**Ribonucleoside-diphosphate reductase (RRM1), Canis lupus**

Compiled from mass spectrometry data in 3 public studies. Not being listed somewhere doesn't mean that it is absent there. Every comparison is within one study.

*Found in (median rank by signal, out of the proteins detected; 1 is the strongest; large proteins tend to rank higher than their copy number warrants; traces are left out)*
MDCK cells (Canis lupus familiaris with Influenza A virus)  rank 790 of 1300 (1 study)
SI-6 cells (Canis lupus familiaris with Influenza A virus)  rank 830 of 1300 (1 study)
endothelial colony-forming cells  rank 2000 of 7200 (1 study)

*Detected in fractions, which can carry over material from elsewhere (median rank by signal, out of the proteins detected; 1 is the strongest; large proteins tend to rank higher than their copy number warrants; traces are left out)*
dog uterine stromal cells, extracellular vesicles  rank 550 of 2200 (1 study)